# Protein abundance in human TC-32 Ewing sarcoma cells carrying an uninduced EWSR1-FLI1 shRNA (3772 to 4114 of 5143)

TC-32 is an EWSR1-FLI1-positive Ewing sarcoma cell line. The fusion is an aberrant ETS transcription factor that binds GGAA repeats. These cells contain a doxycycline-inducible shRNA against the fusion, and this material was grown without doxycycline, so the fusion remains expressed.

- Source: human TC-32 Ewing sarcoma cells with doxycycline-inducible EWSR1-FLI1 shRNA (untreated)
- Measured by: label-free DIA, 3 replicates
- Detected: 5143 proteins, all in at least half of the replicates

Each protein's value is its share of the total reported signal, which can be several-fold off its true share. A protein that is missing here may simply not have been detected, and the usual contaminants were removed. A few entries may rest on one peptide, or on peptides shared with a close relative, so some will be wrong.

LAGE3 (EKC/KEOPS complex subunit LAGE3) [Q14657]: 11 ppm; CPB2 (Carboxypeptidase B2) [Q96IY4]: 11 ppm; CGGBP1 (CGG triplet repeat-binding protein 1) [Q9UFW8]: 11 ppm; NUDT9 (ADP-ribose pyrophosphatase, mitochondrial) [Q9BW91]: 11 ppm; MTFP1 (Mitochondrial fission process protein 1) [Q9UDX5]: 11 ppm; SYNGR2 (Synaptogyrin-2) [O43760]: 11 ppm; MFN2 (Mitofusin-2) [O95140]: 11 ppm; SUGP1 (SURP and G-patch domain-containing protein 1) [Q8IWZ8]: 11 ppm; LIPA (Lysosomal acid lipase/cholesteryl ester hydrolase) [P38571]: 11 ppm; MMTAG2 (Multiple myeloma tumor-associated protein 2) [Q9BU76]: 11 ppm; SCRN1 (Secernin-1) [Q12765]: 11 ppm; FYCO1 (FYVE and coiled-coil domain-containing protein 1) [Q9BQS8]: 11 ppm; EMC4 (ER membrane protein complex subunit 4) [Q5J8M3]: 11 ppm; MYCBP (c-Myc-binding protein) [Q99417]: 11 ppm; MTX3 (Metaxin-3) [Q5HYI7]: 11 ppm; SLC43A3 (Equilibrative nucleobase transporter 1) [Q8NBI5]: 11 ppm; HEATR6 (HEAT repeat-containing protein 6) [Q6AI08]: 11 ppm; SLC25A21 (Mitochondrial 2-oxodicarboxylate carrier) [Q9BQT8]: 11 ppm; EPG5 (Ectopic P granules protein 5 homolog) [Q9HCE0]: 11 ppm; WNK1 (Serine/threonine-protein kinase WNK1) [Q9H4A3]: 11 ppm; PRKCI (Protein kinase C iota type) [P41743]: 11 ppm.
KMT2D (Histone-lysine N-methyltransferase 2D) [O14686]: 11 ppm; PDCL (Phosducin-like protein) [Q13371]: 11 ppm; TRMT2A (tRNA (uracil-5-)-methyltransferase homolog A) [Q8IZ69]: 11 ppm; Q6ZSR9 (Uncharacterized protein FLJ45252): 11 ppm; NACC1 (Nucleus accumbens-associated protein 1) [Q96RE7]: 11 ppm; HIF1AN (Hypoxia-inducible factor 1-alpha inhibitor) [Q9NWT6]: 11 ppm; FOXRED1 (FAD-dependent oxidoreductase domain-containing protein 1) [Q96CU9]: 11 ppm; MBNL1 (Muscleblind-like protein 1) [Q9NR56]: 11 ppm; HDDC2 (5'-deoxynucleotidase HDDC2) [Q7Z4H3]: 11 ppm; HERC2 (E3 ubiquitin-protein ligase HERC2) [O95714]: 11 ppm; XPC (DNA repair protein complementing XP-C cells) [Q01831]: 11 ppm; RDH10 (Retinol dehydrogenase 10) [Q8IZV5]: 11 ppm; EMC7 (Endoplasmic reticulum membrane protein complex subunit 7) [Q9NPA0]: 11 ppm; PLCH1 (1-phosphatidylinositol 4,5-bisphosphate phosphodiesterase eta-1) [Q4KWH8]: 11 ppm; DNAJC17 (DnaJ homolog subfamily C member 17) [Q9NVM6]: 11 ppm; LSM3 (U6 snRNA-associated Sm-like protein LSm3) [P62310]: 11 ppm; ABHD16A (Phosphatidylserine lipase ABHD16A) [O95870]: 11 ppm; AK4 (Adenylate kinase 4, mitochondrial) [P27144]: 11 ppm; CSTB (Cystatin-B) [P04080]: 11 ppm; CNKSR2 (Connector enhancer of kinase suppressor of ras 2) [Q8WXI2]: 11 ppm; CHMP1A (Charged multivesicular body protein 1a) [Q9HD42]: 11 ppm.
POLR3D (DNA-directed RNA polymerase III subunit RPC4) [P05423]: 11 ppm; WDFY4 (WD repeat- and FYVE domain-containing protein 4) [Q6ZS81]: 11 ppm; COQ5 (2-methoxy-6-polyprenyl-1,4-benzoquinol methylase, mitochondrial) [Q5HYK3]: 11 ppm; IGFBP2 (Insulin-like growth factor-binding protein 2) [P18065]: 11 ppm; MRPL53 (Large ribosomal subunit protein mL53) [Q96EL3]: 11 ppm; DCTN5 (Dynactin subunit 5) [Q9BTE1]: 11 ppm; SCO2 (Protein SCO2 homolog, mitochondrial) [O43819]: 11 ppm; DSCC1 (Sister chromatid cohesion protein DCC1) [Q9BVC3]: 11 ppm; GLA (Alpha-galactosidase A) [P06280]: 11 ppm; ATF7IP (Activating transcription factor 7-interacting protein 1) [Q6VMQ6]: 10 ppm; LRWD1 (Leucine-rich repeat and WD repeat-containing protein 1) [Q9UFC0]: 10 ppm; UBE2A (Ubiquitin-conjugating enzyme E2 A) [P49459]: 10 ppm; TANC1 (Protein TANC1) [Q9C0D5]: 10 ppm; ITPK1 (Inositol-tetrakisphosphate 1-kinase) [Q13572]: 10 ppm; TRAFD1 (TRAF-type zinc finger domain-containing protein 1) [O14545]: 10 ppm; SLC41A3 (Solute carrier family 41 member 3) [Q96GZ6]: 10 ppm; PAK1IP1 (p21-activated protein kinase-interacting protein 1) [Q9NWT1]: 10 ppm; CIAO2B (Cytosolic iron-sulfur assembly component 2B) [Q9Y3D0]: 10 ppm; BRCC3 (Lys-63-specific deubiquitinase BRCC36) [P46736]: 10 ppm; PFDN6 (Prefoldin subunit 6) [O15212]: 10 ppm; TBC1D10B (TBC1 domain family member 10B) [Q4KMP7]: 10 ppm.
BABAM2 (BRISC and BRCA1-A complex member 2) [Q9NXR7]: 10 ppm; FJX1 (Four-jointed box protein 1) [Q86VR8]: 10 ppm; NSUN4 (5-cytosine rRNA methyltransferase NSUN4) [Q96CB9]: 10 ppm; HMOX1 (Heme oxygenase 1) [P09601]: 10 ppm; CRBN (Protein cereblon) [Q96SW2]: 10 ppm; SV2A (Synaptic vesicle glycoprotein 2A) [Q7L0J3]: 10 ppm; SLC25A17 (Peroxisomal membrane protein PMP34) [O43808]: 10 ppm; SNAPIN (SNARE-associated protein Snapin) [O95295]: 10 ppm; KDM2A (Lysine-specific demethylase 2A) [Q9Y2K7]: 10 ppm; NMRAL1 (NmrA-like family domain-containing protein 1) [Q9HBL8]: 10 ppm; COX7A2L (Cytochrome c oxidase subunit 7A2-like, mitochondrial) [O14548]: 10 ppm; SLC2A6 (Solute carrier family 2, facilitated glucose transporter member 6) [Q9UGQ3]: 10 ppm; NHSL3 (NHS-like protein 3) [Q9P206]: 10 ppm; STAG2 (Cohesin subunit SA-2) [Q8N3U4]: 10 ppm; POP7 (Ribonuclease P protein subunit p20) [O75817]: 10 ppm; GHITM (Growth hormone-inducible transmembrane protein) [Q9H3K2]: 10 ppm; CSNK1D (Casein kinase I isoform delta) [P48730]: 10 ppm; EPS15 (Epidermal growth factor receptor substrate 15) [P42566]: 10 ppm; H3-4 (Histone H3.1t) [Q16695]: 10 ppm; MBP (Myelin basic protein) [P02686]: 10 ppm; VPS35L (VPS35 endosomal protein-sorting factor-like) [Q7Z3J2]: 10 ppm.
CCDC51 (Mitochondrial potassium channel) [Q96ER9]: 10 ppm; FOXK1 (Forkhead box protein K1) [P85037]: 10 ppm; POU3F2 (POU domain, class 3, transcription factor 2) [P20265]: 10 ppm; PIP4K2A (Phosphatidylinositol 5-phosphate 4-kinase type-2 alpha) [P48426]: 10 ppm; ERAP2 (Endoplasmic reticulum aminopeptidase 2) [Q6P179]: 10 ppm; GMNN (Geminin) [O75496]: 10 ppm; CCNB1 (G2/mitotic-specific cyclin-B1) [P14635]: 10 ppm; ATF2 (Cyclic AMP-dependent transcription factor ATF-2) [P15336]: 10 ppm; PLXDC2 (Plexin domain-containing protein 2) [Q6UX71]: 10 ppm; MFAP2 (Microfibrillar-associated protein 2) [P55001]: 10 ppm; MRPS21 (Small ribosomal subunit protein bS21m) [P82921]: 10 ppm; XRCC4 (DNA repair protein XRCC4) [Q13426]: 10 ppm; FSAF1 (40S small subunit processome assembly factor 1) [Q8NDD1]: 10 ppm; PSMC3IP (Homologous-pairing protein 2 homolog) [Q9P2W1]: 10 ppm; TPRKB (EKC/KEOPS complex subunit TPRKB) [Q9Y3C4]: 10 ppm; MX2 (Interferon-induced GTP-binding protein Mx2) [P20592]: 10 ppm; UBL7 (Ubiquitin-like protein 7) [Q96S82]: 10 ppm; MRPS24 (Small ribosomal subunit protein uS3m) [Q96EL2]: 10 ppm; SPATA16 (Spermatogenesis-associated protein 16) [Q9BXB7]: 10 ppm; HAX1 (HCLS1-associated protein X-1) [O00165]: 10 ppm; WDR76 (WD repeat-containing protein 76) [Q9H967]: 10 ppm.
THG1L (Probable tRNA(His) guanylyltransferase) [Q9NWX6]: 10 ppm; BNIP2 (BCL2/adenovirus E1B 19 kDa protein-interacting protein 2) [Q12982]: 10 ppm; PIGS (GPI-anchor transamidase component PIGS) [Q96S52]: 10 ppm; ITGA2 (Integrin alpha-2) [P17301]: 10 ppm; KNTC1 (Kinetochore-associated protein 1) [P50748]: 10 ppm; TARS3 (Threonine--tRNA ligase 2, cytoplasmic) [A2RTX5]: 9.9 ppm; RRP15 (RRP15-like protein) [Q9Y3B9]: 9.9 ppm; NDC80 (Kinetochore protein NDC80 homolog) [O14777]: 9.9 ppm; ARAF (Serine/threonine-protein kinase A-Raf) [P10398]: 9.9 ppm; SDF2 (Stromal cell-derived factor 2) [Q99470]: 9.9 ppm; RNF123 (E3 ubiquitin-protein ligase RNF123) [Q5XPI4]: 9.9 ppm; PCLAF (PCNA-associated factor) [Q15004]: 9.9 ppm; CFAP74 (Cilia- and flagella-associated protein 74) [Q9C0B2]: 9.9 ppm; TFB1M (Dimethyladenosine transferase 1, mitochondrial) [Q8WVM0]: 9.9 ppm; CTDP1 (RNA polymerase II subunit A C-terminal domain phosphatase) [Q9Y5B0]: 9.9 ppm; PIP5K1A (Phosphatidylinositol 4-phosphate 5-kinase type-1 alpha) [Q99755]: 9.9 ppm; HMBOX1 (Homeobox-containing protein 1) [Q6NT76]: 9.9 ppm; ATP2A3 (Sarcoplasmic/endoplasmic reticulum calcium ATPase 3) [Q93084]: 9.8 ppm; SLX9 (Ribosome biogenesis protein SLX9 homolog) [Q9NSI2]: 9.8 ppm; GPC6 (Glypican-6) [Q9Y625]: 9.8 ppm; ATG7 (Ubiquitin-like modifier-activating enzyme ATG7) [O95352]: 9.8 ppm.
HRAS (GTPase HRas) [P01112]: 9.8 ppm; EGLN1 (Egl nine homolog 1) [Q9GZT9]: 9.8 ppm; HSF1 (Heat shock factor protein 1) [Q00613]: 9.7 ppm; APIP (Methylthioribulose-1-phosphate dehydratase) [Q96GX9]: 9.7 ppm; CNOT4 (CCR4-NOT transcription complex subunit 4) [O95628]: 9.7 ppm; MT-ATP8 (ATP synthase F(0) complex subunit 8) [P03928]: 9.7 ppm; RAB2B (Ras-related protein Rab-2B) [Q8WUD1]: 9.7 ppm; TIMMDC1 (Complex I assembly factor TIMMDC1, mitochondrial) [Q9NPL8]: 9.7 ppm; PREPL (Prolyl endopeptidase-like) [Q4J6C6]: 9.7 ppm; RASSF5 (Ras association domain-containing protein 5) [Q8WWW0]: 9.7 ppm; SFXN3 (Sideroflexin-3) [Q9BWM7]: 9.7 ppm; ATP6AP2 (Renin receptor) [O75787]: 9.7 ppm; UBE2J1 (Ubiquitin-conjugating enzyme E2 J1) [Q9Y385]: 9.7 ppm; PHRF1 (PHD and RING finger domain-containing protein 1) [Q9P1Y6]: 9.7 ppm; GPAT4 (Glycerol-3-phosphate acyltransferase 4) [Q86UL3]: 9.6 ppm; GGCX (Vitamin K-dependent gamma-carboxylase) [P38435]: 9.6 ppm; BICD2 (Protein bicaudal D homolog 2) [Q8TD16]: 9.6 ppm; ACAD8 (Isobutyryl-CoA dehydrogenase, mitochondrial) [Q9UKU7]: 9.6 ppm; SAMD4B (Protein Smaug homolog 2) [Q5PRF9]: 9.6 ppm; DDX31 (ATP-dependent DNA helicase DDX31) [Q9H8H2]: 9.6 ppm; RSL24D1 (Probable ribosome biogenesis protein RLP24) [Q9UHA3]: 9.6 ppm.
DDX10 (Probable ATP-dependent RNA helicase DDX10) [Q13206]: 9.6 ppm; COL16A1 (Collagen alpha-1(XVI) chain) [Q07092]: 9.6 ppm; EML3 (Echinoderm microtubule-associated protein-like 3) [Q32P44]: 9.6 ppm; RPS19BP1 (Active regulator of SIRT1) [Q86WX3]: 9.6 ppm; COMMD9 (COMM domain-containing protein 9) [Q9P000]: 9.5 ppm; SNRNP27 (U4/U6.U5 small nuclear ribonucleoprotein 27 kDa protein) [Q8WVK2]: 9.5 ppm; ZNF512 (Zinc finger protein 512) [Q96ME7]: 9.5 ppm; RPUSD2 (Pseudouridylate synthase RPUSD2) [Q8IZ73]: 9.5 ppm; DNMBP (Dynamin-binding protein) [Q6XZF7]: 9.5 ppm; TNFAIP8 (Tumor necrosis factor alpha-induced protein 8) [O95379]: 9.5 ppm; ARRB2 (Beta-arrestin-2) [P32121]: 9.5 ppm; ASCC2 (Activating signal cointegrator 1 complex subunit 2) [Q9H1I8]: 9.4 ppm; BUB1B (Mitotic checkpoint serine/threonine-protein kinase BUB1 beta) [O60566]: 9.4 ppm; MAD1L1 (Mitotic spindle assembly checkpoint protein MAD1) [Q9Y6D9]: 9.4 ppm; KDM4B (Lysine-specific demethylase 4B) [O94953]: 9.4 ppm; INTS11 (Integrator complex subunit 11) [Q5TA45]: 9.4 ppm; NDUFB7 (NADH dehydrogenase [ubiquinone] 1 beta subcomplex subunit 7) [P17568]: 9.4 ppm; NFYC (Nuclear transcription factor Y subunit gamma) [Q13952]: 9.4 ppm; GATAD2A (Transcriptional repressor p66-alpha) [Q86YP4]: 9.4 ppm; CDK11B (Cyclin-dependent kinase 11B) [P21127]: 9.4 ppm; PDLIM1 (PDZ and LIM domain protein 1) [O00151]: 9.4 ppm.
RPP25 (Ribonuclease P protein subunit p25) [Q9BUL9]: 9.4 ppm; COMMD4 (COMM domain-containing protein 4) [Q9H0A8]: 9.4 ppm; PLCH2 (1-phosphatidylinositol 4,5-bisphosphate phosphodiesterase eta-2) [O75038]: 9.4 ppm; SRPK2 (SRSF protein kinase 2) [P78362]: 9.3 ppm; ISY1 (Pre-mRNA-splicing factor ISY1 homolog) [Q9ULR0]: 9.3 ppm; SLC39A7 (Zinc transporter SLC39A7) [Q92504]: 9.3 ppm; TACC2 (Transforming acidic coiled-coil-containing protein 2) [O95359]: 9.3 ppm; TMT1B (Thiol S-methyltransferase TMT1B) [Q6UX53]: 9.3 ppm; ZCCHC8 (Zinc finger CCHC domain-containing protein 8) [Q6NZY4]: 9.3 ppm; XPO6 (Exportin-6) [Q96QU8]: 9.3 ppm; ARHGEF17 (Rho guanine nucleotide exchange factor 17) [Q96PE2]: 9.3 ppm; TRAPPC5 (Trafficking protein particle complex subunit 5) [Q8IUR0]: 9.2 ppm; NEU1 (Sialidase-1) [Q99519]: 9.2 ppm; CCDC80 (Coiled-coil domain-containing protein 80) [Q76M96]: 9.2 ppm; RABL3 (Rab-like protein 3) [Q5HYI8]: 9.2 ppm; TTL (Tubulin--tyrosine ligase) [Q8NG68]: 9.2 ppm; TUBG1 (Tubulin gamma-1 chain) [P23258]: 9.2 ppm; EIF4E2 (Eukaryotic translation initiation factor 4E type 2) [O60573]: 9.2 ppm; CTSS (Cathepsin S) [P25774]: 9.2 ppm; AAR2 (Protein AAR2 homolog) [Q9Y312]: 9.2 ppm; NDUFS5 (NADH dehydrogenase [ubiquinone] iron-sulfur protein 5) [O43920]: 9.2 ppm.
CDC23 (Cell division cycle protein 23 homolog) [Q9UJX2]: 9.1 ppm; BRD3 (Bromodomain-containing protein 3) [Q15059]: 9.1 ppm; MORF4L2 (Mortality factor 4-like protein 2) [Q15014]: 9.1 ppm; RGS9 (Regulator of G-protein signaling 9) [O75916]: 9.1 ppm; PRSS8 (Prostasin) [Q16651]: 9.1 ppm; LINC00479 (Putative uncharacterized protein encoded by LINC00479) [Q96M42]: 9.1 ppm; UQCC3 (Ubiquinol-cytochrome-c reductase complex assembly factor 3) [Q6UW78]: 9.1 ppm; SPP2 (Secreted phosphoprotein 24) [Q13103]: 9.1 ppm; POGLUT1 (Protein O-glucosyltransferase 1) [Q8NBL1]: 9 ppm; DTX3L (E3 ubiquitin-protein ligase DTX3L) [Q8TDB6]: 9 ppm; YJU2 (Splicing factor YJU2) [Q9BW85]: 9 ppm; MRPL54 (Large ribosomal subunit protein mL54) [Q6P161]: 9 ppm; COG5 (Conserved oligomeric Golgi complex subunit 5) [Q9UP83]: 9 ppm; GINS4 (DNA replication complex GINS protein SLD5) [Q9BRT9]: 9 ppm; DPF3 (Zinc finger protein DPF3) [Q92784]: 9 ppm; PTPN9 (Tyrosine-protein phosphatase non-receptor type 9) [P43378]: 9 ppm; NAIP (Baculoviral IAP repeat-containing protein 1) [Q13075]: 9 ppm; TFCP2 (Alpha-globin transcription factor CP2) [Q12800]: 9 ppm; CHRAC1 (Chromatin accessibility complex protein 1) [Q9NRG0]: 8.9 ppm; NME7 (Nucleoside diphosphate kinase homolog 7) [Q9Y5B8]: 8.9 ppm; RAB4B (Ras-related protein Rab-4B) [P61018]: 8.9 ppm.
TGFB1 (Transforming growth factor beta-1 proprotein) [P01137]: 8.9 ppm; MALSU1 (Mitochondrial assembly of ribosomal large subunit protein 1) [Q96EH3]: 8.9 ppm; EMC10 (ER membrane protein complex subunit 10) [Q5UCC4]: 8.9 ppm; ARL2BP (ADP-ribosylation factor-like protein 2-binding protein) [Q9Y2Y0]: 8.9 ppm; BPGM (Bisphosphoglycerate mutase) [P07738]: 8.9 ppm; PAXBP1 (PAX3- and PAX7-binding protein 1) [Q9Y5B6]: 8.9 ppm; PDE4DIP (Myomegalin) [Q5VU43]: 8.9 ppm; USP34 (Ubiquitin carboxyl-terminal hydrolase 34) [Q70CQ2]: 8.9 ppm; NCOA6 (Nuclear receptor coactivator 6) [Q14686]: 8.9 ppm; OXSM (3-oxoacyl-[acyl-carrier-protein] synthase, mitochondrial) [Q9NWU1]: 8.9 ppm; TM7SF2 (Delta(14)-sterol reductase TM7SF2) [O76062]: 8.9 ppm; CDC37L1 (Hsp90 co-chaperone Cdc37-like 1) [Q7L3B6]: 8.8 ppm; C17orf75 (Protein Njmu-R1) [Q9HAS0]: 8.8 ppm; ADO (2-aminoethanethiol dioxygenase) [Q96SZ5]: 8.8 ppm; MSI2 (RNA-binding protein Musashi homolog 2) [Q96DH6]: 8.8 ppm; ACTL6B (Actin-like protein 6B) [O94805]: 8.8 ppm; ACTB (Actin, cytoplasmic 1) [P60709]: 8.8 ppm; USP16 (Ubiquitin carboxyl-terminal hydrolase 16) [Q9Y5T5]: 8.7 ppm; PCCB (Propionyl-CoA carboxylase beta chain, mitochondrial) [P05166]: 8.7 ppm; ITM2A (Integral membrane protein 2A) [O43736]: 8.7 ppm; SUN1 (SUN domain-containing protein 1) [O94901]: 8.7 ppm.
MPG (DNA-3-methyladenine glycosylase) [P29372]: 8.7 ppm; SMAP1 (Stromal membrane-associated protein 1) [Q8IYB5]: 8.7 ppm; ERCC5 (DNA excision repair protein ERCC-5) [P28715]: 8.7 ppm; ST13 (Hsc70-interacting protein) [P50502]: 8.7 ppm; BUD13 (BUD13 homolog) [Q9BRD0]: 8.6 ppm; HGSNAT (Heparan-alpha-glucosaminide N-acetyltransferase) [Q68CP4]: 8.6 ppm; SRA1 (Steroid receptor RNA activator 1) [Q9HD15]: 8.6 ppm; C2CD5 (C2 domain-containing protein 5) [Q86YS7]: 8.6 ppm; ERCC6L (DNA excision repair protein ERCC-6-like) [Q2NKX8]: 8.6 ppm; CLTB (Clathrin light chain B) [P09497]: 8.6 ppm; PPP2CB (Serine/threonine-protein phosphatase 2A catalytic subunit beta isoform) [P62714]: 8.6 ppm; CASP8 (Caspase-8) [Q14790]: 8.6 ppm; UIMC1 (BRCA1-A complex subunit RAP80) [Q96RL1]: 8.6 ppm; DCAF8 (DDB1- and CUL4-associated factor 8) [Q5TAQ9]: 8.6 ppm; TTI2 (TELO2-interacting protein 2) [Q6NXR4]: 8.6 ppm; FHIP2A (FHF complex subunit HOOK interacting protein 2A) [Q5W0V3]: 8.6 ppm; IKBKG (NF-kappa-B essential modulator) [Q9Y6K9]: 8.6 ppm; DNAJC19 (Mitochondrial import inner membrane translocase subunit TIM14) [Q96DA6]: 8.6 ppm; RBMXL1 (RNA binding motif protein, X-linked-like-1) [Q96E39]: 8.6 ppm; WAC (WW domain-containing adapter protein with coiled-coil) [Q9BTA9]: 8.6 ppm; CUL7 (Cullin-7) [Q14999]: 8.5 ppm.
LSM8 (U6 snRNA-associated Sm-like protein LSm8) [O95777]: 8.5 ppm; CCDC97 (Coiled-coil domain-containing protein 97) [Q96F63]: 8.5 ppm; PPP4R3B (Serine/threonine-protein phosphatase 4 regulatory subunit 3B) [Q5MIZ7]: 8.5 ppm; FUCA1 (Tissue alpha-L-fucosidase) [P04066]: 8.5 ppm; IREB2 (Iron-responsive element-binding protein 2) [P48200]: 8.5 ppm; RRP7A (Ribosomal RNA-processing protein 7 homolog A) [Q9Y3A4]: 8.5 ppm; DPM3 (Dolichol-phosphate mannosyltransferase subunit 3) [Q9P2X0]: 8.5 ppm; ACP2 (Lysosomal acid phosphatase) [P11117]: 8.5 ppm; LEO1 (RNA polymerase-associated protein LEO1) [Q8WVC0]: 8.5 ppm; MYCBP2 (E3 ubiquitin-protein ligase MYCBP2) [O75592]: 8.4 ppm; NCBP3 (Nuclear cap-binding protein subunit 3) [Q53F19]: 8.4 ppm; RGS3 (Regulator of G-protein signaling 3) [P49796]: 8.4 ppm; LAMTOR2 (Ragulator complex protein LAMTOR2) [Q9Y2Q5]: 8.4 ppm; EMP3 (Epithelial membrane protein 3) [P54852]: 8.4 ppm; DDT (D-dopachrome decarboxylase) [P30046]: 8.4 ppm; CETN2 (Centrin-2) [P41208]: 8.4 ppm; TRUB1 (Pseudouridylate synthase TRUB1) [Q8WWH5]: 8.4 ppm; MIX23 (Protein MIX23) [Q4VC31]: 8.4 ppm; SMG9 (Nonsense-mediated mRNA decay factor SMG9) [Q9H0W8]: 8.4 ppm; SPTLC2 (Serine palmitoyltransferase 2) [O15270]: 8.4 ppm; ARHGAP25 (Rho GTPase-activating protein 25) [P42331]: 8.4 ppm.
SNRPG (Small nuclear ribonucleoprotein G) [P62308]: 8.4 ppm; EML2 (Echinoderm microtubule-associated protein-like 2) [O95834]: 8.4 ppm; DCUN1D5 (DCN1-like protein 5) [Q9BTE7]: 8.4 ppm; AP4B1 (AP-4 complex subunit beta-1) [Q9Y6B7]: 8.4 ppm; OSTF1 (Osteoclast-stimulating factor 1) [Q92882]: 8.3 ppm; APOL2 (Apolipoprotein L2) [Q9BQE5]: 8.3 ppm; AGAP3 (Arf-GAP with GTPase, ANK repeat and PH domain-containing protein 3) [Q96P47]: 8.3 ppm; ABCB7 (Iron-sulfur clusters transporter ABCB7, mitochondrial) [O75027]: 8.3 ppm; RBBP9 (Serine hydrolase RBBP9) [O75884]: 8.3 ppm; TRMT61A (tRNA (adenine(58)-N(1))-methyltransferase catalytic subunit TRMT61A) [Q96FX7]: 8.3 ppm; CD276 (CD276 antigen) [Q5ZPR3]: 8.3 ppm; GTF3C1 (General transcription factor 3C polypeptide 1) [Q12789]: 8.3 ppm; WDR75 (WD repeat-containing protein 75) [Q8IWA0]: 8.3 ppm; TOR1A (Torsin-1A) [O14656]: 8.3 ppm; IFT27 (Intraflagellar transport protein 27 homolog) [Q9BW83]: 8.3 ppm; IGF1R (Insulin-like growth factor 1 receptor) [P08069]: 8.2 ppm; ORC2 (Origin recognition complex subunit 2) [Q13416]: 8.2 ppm; PEA15 (Astrocytic phosphoprotein PEA-15) [Q15121]: 8.2 ppm; SUDS3 (Sin3 histone deacetylase corepressor complex component SDS3) [Q9H7L9]: 8.2 ppm; STAG1 (Cohesin subunit SA-1) [Q8WVM7]: 8.2 ppm; LENG8 (Leukocyte receptor cluster member 8) [Q96PV6]: 8.1 ppm.
SLAIN2 (SLAIN motif-containing protein 2) [Q9P270]: 8.1 ppm; JAGN1 (Protein jagunal homolog 1) [Q8N5M9]: 8.1 ppm; SCAF1 (Splicing factor, arginine/serine-rich 19) [Q9H7N4]: 8.1 ppm; CASP6 (Caspase-6) [P55212]: 8.1 ppm; CHCHD6 (MICOS complex subunit MIC25) [Q9BRQ6]: 8.1 ppm; BST1 (ADP-ribosyl cyclase/cyclic ADP-ribose hydrolase 2) [Q10588]: 8.1 ppm; KDM3A (Lysine-specific demethylase 3A) [Q9Y4C1]: 8.1 ppm; PSD4 (PH and SEC7 domain-containing protein 4) [Q8NDX1]: 8.1 ppm; MLYCD (Malonyl-CoA decarboxylase, mitochondrial) [O95822]: 8.1 ppm; PTRHD1 (Putative peptidyl-tRNA hydrolase PTRHD1) [Q6GMV3]: 8.1 ppm; KGD4 (Alpha-ketoglutarate dehydrogenase component 4) [P82909]: 8.1 ppm; PRKAR1B (cAMP-dependent protein kinase type I-beta regulatory subunit) [P31321]: 8.1 ppm; DNASE2 (Deoxyribonuclease-2-alpha) [O00115]: 8.1 ppm; RNF214 (RING finger protein 214) [Q8ND24]: 8.1 ppm; COG8 (Conserved oligomeric Golgi complex subunit 8) [Q96MW5]: 8.1 ppm; SERINC1 (Serine incorporator 1) [Q9NRX5]: 8.1 ppm; DDX51 (ATP-dependent RNA helicase DDX51) [Q8N8A6]: 8.1 ppm; DLC1 (Rho GTPase-activating protein 7) [Q96QB1]: 8.1 ppm; TLN2 (Talin-2) [Q9Y4G6]: 8.1 ppm; CENPV (Centromere protein V) [Q7Z7K6]: 8.1 ppm; ALKAL2 (ALK and LTK ligand 2) [Q6UX46]: 8 ppm.
EHBP1 (EH domain-binding protein 1) [Q8NDI1]: 8 ppm; SHPK (Sedoheptulokinase) [Q9UHJ6]: 8 ppm; SNCA (Alpha-synuclein) [P37840]: 8 ppm; RPIA (Ribose-5-phosphate isomerase) [P49247]: 8 ppm; MTERF3 (Transcription termination factor 3, mitochondrial) [Q96E29]: 8 ppm; ZCRB1 (Zinc finger CCHC-type and RNA-binding motif-containing protein 1) [Q8TBF4]: 8 ppm; TRAPPC2L (Trafficking protein particle complex subunit 2-like protein) [Q9UL33]: 8 ppm; MAPKAPK2 (MAP kinase-activated protein kinase 2) [P49137]: 8 ppm; ETNK1 (Ethanolamine kinase 1) [Q9HBU6]: 8 ppm; ABHD11 (sn-1-specific diacylglycerol lipase ABHD11) [Q8NFV4]: 8 ppm; CNPY3 (Protein canopy homolog 3) [Q9BT09]: 7.9 ppm; PARD3B (Partitioning defective 3 homolog B) [Q8TEW8]: 7.9 ppm; ANGEL2 (Protein angel homolog 2) [Q5VTE6]: 7.9 ppm; CCDC136 (Coiled-coil domain-containing protein 136) [Q96JN2]: 7.9 ppm; FBXL18 (F-box/LRR-repeat protein 18) [Q96ME1]: 7.9 ppm; PDE6D (Retinal rod rhodopsin-sensitive cGMP 3',5'-cyclic phosphodiesterase subunit delta) [O43924]: 7.9 ppm; PIP4P1 (Type 1 phosphatidylinositol 4,5-bisphosphate 4-phosphatase) [Q86T03]: 7.9 ppm; TGOLN2 (Trans-Golgi network integral membrane protein 2) [O43493]: 7.9 ppm; CLN6 (Ceroid-lipofuscinosis neuronal protein 6) [Q9NWW5]: 7.9 ppm; NFYA (Nuclear transcription factor Y subunit alpha) [P23511]: 7.9 ppm; AKT1S1 (Proline-rich AKT1 substrate 1) [Q96B36]: 7.9 ppm.
NCALD (Neurocalcin-delta) [P61601]: 7.9 ppm; GSTZ1 (Maleylacetoacetate isomerase) [O43708]: 7.9 ppm; CEBPB (CCAAT/enhancer-binding protein beta) [P17676]: 7.9 ppm; RFT1 (Man(5)GlcNAc(2)-PP-dolichol translocation protein RFT1) [Q96AA3]: 7.8 ppm; SMPD4 (Sphingomyelin phosphodiesterase 4) [Q9NXE4]: 7.8 ppm; DYNLT3 (Dynein light chain Tctex-type 3) [P51808]: 7.8 ppm; CCNK (Cyclin-K) [O75909]: 7.8 ppm.